## Kinase interacting protein 1-like (Os01g0168100), Oryza sativa [A0A9F2ID92]

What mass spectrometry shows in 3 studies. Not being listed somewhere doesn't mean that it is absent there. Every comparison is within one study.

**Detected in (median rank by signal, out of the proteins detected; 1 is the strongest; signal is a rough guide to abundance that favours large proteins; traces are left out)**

seed — no. 2600 of 6000 (1 study)
shoot — no. 2400 of 4300 (1 study)
shoot (Oryza sativa with Rhizoctonia solani) — no. 2500 of 4300 (1 study)
leaf — no. 3700 of 7700 (2 studies, 2300 to 5100)

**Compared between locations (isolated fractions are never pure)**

Oryza sativa; seed vs leaf: 2.3× higher (n=3)